SM 44:2;O2

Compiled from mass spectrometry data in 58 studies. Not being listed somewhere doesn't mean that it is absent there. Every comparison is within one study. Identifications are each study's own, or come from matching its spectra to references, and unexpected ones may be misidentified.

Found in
blood plasma (Homo sapiens)	7 studies
blood plasma (Mus musculus)	4 studies
blood plasma (Rattus norvegicus)	3 studies
blood serum (Homo sapiens)	2 studies
kidney (Mus musculus)	2 studies
liver (Mus musculus)	2 studies
cerebellum (Mus musculus)	2 studies
medulla (Mus musculus)	2 studies
midbrain (Mus musculus)	2 studies
pons (Mus musculus)	2 studies
thalamus (Mus musculus)	2 studies
cerebral cortex (Mus musculus)	2 studies
heart (Mus musculus)	2 studies
follicular fluid (Bos taurus)	1 study
duodenum (Canis lupus familiaris)	1 study
ileum (Canis lupus familiaris)	1 study
17CM98 cells (Canis lupus familiaris)	1 study
Abram cells (Canis lupus familiaris)	1 study
Angus cells (Canis lupus familiaris)	1 study
Bliley cells (Canis lupus familiaris)	1 study
C2 cells (Canis lupus familiaris)	1 study
CML10C2 cells (Canis lupus familiaris)	1 study
CML6M cells (Canis lupus familiaris)	1 study
CMT12 cells (Canis lupus familiaris)	1 study
CMT27 cells (Canis lupus familiaris)	1 study
CTAC cells (Canis lupus familiaris)	1 study
Cindy-HSA cells (Canis lupus familiaris)	1 study
D17 cells (Canis lupus familiaris)	1 study
DH82 cells (Canis lupus familiaris)	1 study
Den-HSA cells (Canis lupus familiaris)	1 study
Gracie cells (Canis lupus familiaris)	1 study
Jones cells (Canis lupus familiaris)	1 study
Kinsey cells (Canis lupus familiaris)	1 study
McKinley cells (Canis lupus familiaris)	1 study
Moresco cells (Canis lupus familiaris)	1 study
Nike cells (Canis lupus familiaris)	1 study
OS24 cells (Canis lupus familiaris)	1 study
OSA8 cells (Canis lupus familiaris)	1 study
PARKS cells (Canis lupus familiaris)	1 study
SB cells (Canis lupus familiaris)	1 study
STSA-1 cells (Canis lupus familiaris)	1 study
Tyler1 cells (Canis lupus familiaris)	1 study
Tyler2 cells (Canis lupus familiaris)	1 study
Yamane cells (Canis lupus familiaris)	1 study
skeletal muscle (Danio rerio)	1 study
MDA-MB-468 cells (Homo sapiens)	1 study
SKOV3IP1 cells (Homo sapiens)	1 study
urine (Homo sapiens)	1 study
K562 cells (Homo sapiens)	1 study
tongue (Homo sapiens)	1 study
subcutaneous adipose tissue (Homo sapiens)	1 study
visceral adipose tissue (Homo sapiens)	1 study
liver (Homo sapiens)	1 study
22Rv1 cells (Homo sapiens)	1 study
adipose stem cells (Homo sapiens)	1 study
superior frontal white matter (Homo sapiens)	1 study
superior parietal grey matter (Homo sapiens)	1 study
superior parietal white matter (Homo sapiens)	1 study
A375 cells (Homo sapiens)	1 study
HCT116 spheroids (Homo sapiens)	1 study
aortic valve (Homo sapiens)	1 study
U2OS cells (Homo sapiens)	1 study
MIA PaCa-2 cells (Homo sapiens)	1 study
frontal cortex (Homo sapiens)	1 study
blood (Homo sapiens)	1 study
Hep3B cells (Homo sapiens)	1 study
RCC4 cells (Homo sapiens)	1 study
HT-1080 cells (Homo sapiens)	1 study
adrenal gland (Mus musculus)	1 study
brown adipose tissue (Mus musculus)	1 study
eye (Mus musculus)	1 study
skeletal muscle (Mus musculus)	1 study
small intestine (Mus musculus)	1 study
hippocampus (Mus musculus)	1 study
hypothalamus (Mus musculus)	1 study
olfactory bulb (Mus musculus)	1 study
basal ganglia (Mus musculus)	1 study
ear skin (Mus musculus)	1 study
lung airways (Mus musculus)	1 study
inguinal adipose tissue (Mus musculus)	1 study
perigonadal adipose tissue (Mus musculus)	1 study
heart ventricle (Mus musculus)	1 study
CD8+ T cells (Mus musculus)	1 study
mPDAC1 cells (Mus musculus)	1 study
pancreatic cancer cells (Mus musculus)	1 study
bone marrow-derived macrophages (Mus musculus)	1 study
brain (Mus musculus)	1 study
cultured cells (Mycoplasma mycoides)	1 study
blood serum (Rattus norvegicus)	1 study
heart (Rattus norvegicus)	1 study
kidney (Rattus norvegicus)	1 study
lung (Rattus norvegicus)	1 study
liver (Rattus norvegicus)	1 study

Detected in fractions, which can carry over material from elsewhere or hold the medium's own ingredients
skeletal muscle, mitochondria (Homo sapiens)	1 study
frontal cortex, extracellular vesicles (Homo sapiens)	1 study
skeletal muscle, mitochondria (Mus musculus)	1 study
kidney cortex, mitochondria (Rattus norvegicus)	1 study

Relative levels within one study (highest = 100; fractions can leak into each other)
Mus musculus: medulla 100, pons 81, thalamus 61, midbrain 35, down to hippocampus 7

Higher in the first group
fibrotic vs mildly diseased section, in tricuspid aortic valve tissue from female patients with fibro-calcific aortic valve disease: 3-fold (n=6)
calcific vs mildly diseased section, in tricuspid aortic valve tissue from female patients with fibro-calcific aortic valve disease: 3-fold (n=6)
high-fat diet vs low-fat control diet, before meal, in blood plasma of rats fed a high-fat diet vs blood plasma of rats fed a low-fat control diet: 1.5-fold (n=10)
phosphoethanolamine (1 day) vs control medium, in activated OT-I CD8+ T cells from mice expanded in culture: 1.8-fold (n=5)
phosphoethanolamine (3 days) vs control medium, in activated OT-I CD8+ T cells from mice expanded in culture: 2.6-fold (n=5)
phosphoethanolamine (5 days) vs control medium, in activated OT-I CD8+ T cells from mice expanded in culture: 3.2-fold (n=5)
cerulenin (IC50, 48 h) vs control, in human HCT 116 colorectal cancer spheroids: 1.5-fold (n=5)
dilated cardiomyopathy vs non-transgenic, both on standard chow, in ventricles of 26-week-old male mice: 1.7-fold (n=7)
stearate vs ethanol vehicle, in spent culture medium of human Huh7 cells grown in delipidated medium: 1.6-fold (n=3)

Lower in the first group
alkylglycerol diet vs standard chow, in dilated cardiomyopathy, in blood plasma of 26-week-old female mice: 1.7-fold (n=7)
alkylglycerol diet vs standard chow, in non-transgenic mice, in blood plasma of 26-week-old female mice: 1.9-fold (n=11)
elaidate-d17 vs ethanol vehicle, in spent culture medium of human Huh7 cells grown in delipidated medium: 1.8-fold (n=3)
alpha-eleostearic acid (50 uM, 24 h) vs vehicle, in TIFM, in mouse pancreatic ductal adenocarcinoma mPDAC1 cells cultured in tumor interstitial fluid medium (TIFM): 1.7-fold (n=3)
caPI3K transgene (homozygous) vs non-transgenic, females, in ventricles of approximately 20-week-old female FVB/N mice: 1.5-fold (n=12)

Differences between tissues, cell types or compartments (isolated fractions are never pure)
hippocampus vs cerebral cortex, in brain regions of 92-week-old wild-type C57BL/6N mice: 2.1-fold lower (n=16)
olfactory bulb vs cerebral cortex, in brain regions of 92-week-old wild-type C57BL/6N mice: 1.6-fold lower (n=15)